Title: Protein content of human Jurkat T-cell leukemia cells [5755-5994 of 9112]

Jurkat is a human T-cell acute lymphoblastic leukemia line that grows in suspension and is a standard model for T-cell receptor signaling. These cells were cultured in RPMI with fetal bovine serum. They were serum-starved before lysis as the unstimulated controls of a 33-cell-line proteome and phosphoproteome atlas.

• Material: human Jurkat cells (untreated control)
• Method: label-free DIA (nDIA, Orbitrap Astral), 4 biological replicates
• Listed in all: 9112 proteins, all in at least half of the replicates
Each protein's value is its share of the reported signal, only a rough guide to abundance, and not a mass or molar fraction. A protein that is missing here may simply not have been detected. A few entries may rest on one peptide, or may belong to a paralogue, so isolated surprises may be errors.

Rank,Gene name,Abundance (ppm)
5755,SOS1,11
5756,HNF1A,11
5757,FBRSL1,11
5758,TASOR2,11
5759,MMADHC,11
5760,PAAT,11
5761,C14orf119,11
5762,FRA10AC1,11
5763,BCL7C,11
5764,FOXP4,11
5765,ZNF185,11
5766,WDR37,11
5767,RAB28,11
5768,B4GALT3,11
5769,PHF20L1,11
5770,GSDME,11
5771,BIRC5,11
5772,NSD3,11
5773,TECTA,11
5774,GCNT1,11
5775,ENOSF1,11
5776,ZFYVE16,11
5777,POC1A,11
5778,MTRR,11
5779,SLA,11
5780,B4GAT1,11
5781,TXNIP,11
5782,NCOA4,11
5783,SPINDOC,11
5784,KIF18B,11
5785,COQ3,11
5786,TMT1A,11
5787,NDUFAF6,11
5788,DHRS7B,11
5789,GPATCH11,11
5790,MSANTD2,11
5791,MRPL32,11
5792,PARP9,11
5793,UPP1,11
5794,C18orf21,11
5795,SLC7A6,11
5796,MSL2,11
5797,GRAMD4,11
5798,EPG5,11
5799,ACTR6,11
5800,LRCH1,11
5801,CBR4,11
5802,ALG11,11
5803,RERG,11
5804,SCD5,11
5805,GLT8D1,11
5806,GPR179,11
5807,CHCHD6,10
5808,BCL11A,10
5809,UIMC1,10
5810,CRIPT,10
5811,PCBD2,10
5812,POU3F2,10
5813,H3-3A,10
5814,AP4M1,10
5815,FAM241B,10
5816,SPAG1,10
5817,RASGRF2,10
5818,ADAT3,10
5819,TMEM41B,10
5820,WDR7,10
5821,TXNL4B,10
5822,CCDC90B,10
5823,SCAP,10
5824,COMTD1,10
5825,NXT2,10
5826,RDH10,10
5827,BBS7,10
5828,BCAP29,10
5829,PYROXD1,10
5830,GFOD2,10
5831,PTPN22,10
5832,ZMYM1,10
5833,SPRED1,10
5834,DAAM1,10
5835,DROSHA,10
5836,IL2RG,10
5837,MTERF4,10
5838,GID4,10
5839,TRMT10A,10
5840,AMMECR1,10
5841,BLOC1S6,10
5842,USP1,10
5843,GDE1,10
5844,VPS37C,10
5845,SP1,10
5846,BIN1,10
5847,TM7SF3,10
5848,CCNL2,10
5849,MARVELD1,10
5850,BECN1,10
5851,SPPL2A,10
5852,MAPT,10
5853,GOLGA8O,10
5854,MCM10,10
5855,ARMH3,10
5856,CLSPN,10
5857,PALS1,10
5858,ATF6B,10
5859,CEP135,10
5860,ARID4A,10
5861,MALSU1,10
5862,NAT1,10
5863,IRS1,10
5864,PGS1,10
5865,ERCC6,10
5866,NABP2,10
5867,MYBPC2,10
5868,PCGF2,10
5869,PRDM2,10
5870,ALKBH4,10
5871,HPS3,10
5872,FASTKD1,10
5873,CDK5RAP1,10
5874,PIK3CG,10
5875,PPP1R13L,10
5876,IRAG2,10
5877,EMB,10
5878,INPP5B,10
5879,BST1,10
5880,SLC12A7,10
5881,IL17RA,10
5882,ZDHHC3,10
5883,RLF,10
5884,INTS15,10
5885,ETV6,10
5886,C1orf174,10
5887,CHPF,10
5888,PXMP4,10
5889,ANAPC16,10
5890,GTF2H5,10
5891,DNAJB2,10
5892,PPFIA3,10
5893,FPGT,10
5894,CDKN2D,10
5895,QSOX1,10
5896,KDM4A,10
5897,RAVER2,10
5898,MNT,10
5899,POLR2F,10
5900,ABCC11,10
5901,CWF19L2,10
5902,ARRDC1,10
5903,VKORC1,10
5904,NHEJ1,10
5905,CXADR,10
5906,PBLD,10
5907,COPRS,10
5908,PASK,10
5909,NPEPL1,10
5910,AKAP11,10
5911,MED19,10
5912,FBRS,10
5913,CIRBP-AS1,10
5914,TLK1,10
5915,FAM210B,10
5916,PCGF1,10
5917,CFAP410,9.9
5918,CCDC117,9.9
5919,ODR4,9.9
5920,IFI35,9.9
5921,WDR47,9.9
5922,SDR39U1,9.9
5923,USP20,9.9
5924,TTC17,9.9
5925,LATS1,9.9
5926,SLC25A46,9.9
5927,PAN2,9.9
5928,VMA12,9.9
5929,DIS3L,9.9
5930,AGAP1,9.9
5931,BANP,9.9
5932,NKX2-4,9.8
5933,ASXL2,9.8
5934,DKK3,9.8
5935,DCAF16,9.8
5936,DHRS13,9.8
5937,CUL7,9.8
5938,APPL2,9.8
5939,PMS2P11,9.8
5940,USP28,9.8
5941,ZBTB10,9.8
5942,LIMK2,9.8
5943,TIPIN,9.8
5944,MASTL,9.8
5945,E2F6,9.8
5946,CNEP1R1,9.8
5947,RECQL4,9.8
5948,TRAPPC10,9.8
5949,SCART1,9.8
5950,SFXN2,9.7
5951,PPP1R13B,9.7
5952,SENP1,9.7
5953,DENND4A,9.7
5954,ID3,9.7
5955,GDPGP1,9.7
5956,ZYG11B,9.7
5957,R3HCC1,9.7
5958,MT-ND6,9.7
5959,NCAPH2,9.7
5960,DCAF5,9.7
5961,RAD17,9.7
5962,DNAJC1,9.7
5963,LYSMD1,9.7
5964,WDR59,9.7
5965,TMC6,9.7
5966,AASS,9.7
5967,PLCL2,9.7
5968,DERL2,9.7
5969,DPH6,9.7
5970,FBXW11,9.7
5971,PDSS1,9.7
5972,ARHGAP25,9.7
5973,TTC13,9.7
5974,WDTC1,9.6
5975,IKZF3,9.6
5976,UBE2F,9.6
5977,COA1,9.6
5978,SCAI,9.6
5979,RAB3IP,9.6
5980,ANKRD44,9.6
5981,BRWD1,9.6
5982,PLA2G15,9.6
5983,UBE2D1,9.6
5984,AP5S1,9.6
5985,TUFT1,9.6
5986,RAMAC,9.6
5987,CEP44,9.6
5988,BRPF3,9.6
5989,PLEKHO2,9.6
5990,MMACHC,9.6
5991,UGCG,9.6
5992,RBM23,9.6
5993,MFSD1,9.6
5994,DIPK2A,9.6